## Os01g0913000 Thioredoxin F, chloroplastic in Oryza sativa [Q8S091]

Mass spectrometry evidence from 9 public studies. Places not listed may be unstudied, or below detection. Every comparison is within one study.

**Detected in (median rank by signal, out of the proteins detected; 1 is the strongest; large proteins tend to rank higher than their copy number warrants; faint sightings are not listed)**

• leaf — no. 740 of 6200 (7 studies, 88 to 4200)
• shoot — no. 1000 of 4300 (1 study)
• seedling — no. 1100 of 4200 (1 study)
• shoot (Oryza sativa with Rhizoctonia solani) — no. 1200 of 4300 (1 study)